**Gastrocnemius muscle proteome in SORD neuropathy compared with healthy muscle**

Biallelic loss-of-function variants in SORD, which encodes sorbitol dehydrogenase of the polyol pathway, cause an autosomal recessive axonal form of Charcot-Marie-Tooth disease (CMT2). Lateral gastrocnemius biopsies taken for diagnosis from affected patients were compared by label-free mass spectrometry with biopsies from age-matched healthy people. The patients' muscle shows chronic denervation with reinnervation, so changes may reflect loss of nerve supply as well as any direct effect of SORD deficiency.

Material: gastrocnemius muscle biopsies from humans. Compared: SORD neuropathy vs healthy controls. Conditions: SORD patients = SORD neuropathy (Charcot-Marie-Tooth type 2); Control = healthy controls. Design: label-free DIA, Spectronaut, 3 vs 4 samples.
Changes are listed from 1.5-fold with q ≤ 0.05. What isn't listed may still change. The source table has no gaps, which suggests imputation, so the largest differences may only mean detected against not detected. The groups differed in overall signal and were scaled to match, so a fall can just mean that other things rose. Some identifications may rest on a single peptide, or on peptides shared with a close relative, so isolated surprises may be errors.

Of 2402 proteins tested, 2 were higher and 8 lower in “SORD patients” than in “Control”.

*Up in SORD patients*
gene name	fold	same direction in
IGHG2	5.5×	3/3
IGHA1	3.4×	3/3

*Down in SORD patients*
gene	fold	same direction in
COX7C	16×	3/3
COX8A	16×	3/3
NDUFB1	12×	3/3
COX5A	11×	3/3
COX6A2	7.1×	3/3
TNNC2	4.1×	3/3
HINT2	3.3×	3/3
CYB5B	2.7×	3/3

Small subunits of cytochrome c oxidase (COX7C, COX8A, COX5A, COX6A2) and the complex I subunit NDUFB1 are among the most strongly decreased proteins, in line with a broader drop in mitochondrial proteins that is also typical of denervated muscle. Immunoglobulin chains are higher in patient muscle, which may reflect immune infiltration or more serum in the biopsy. The fast-fibre troponin C (TNNC2) is also lower, consistent with the fibre-type shifts that follow reinnervation.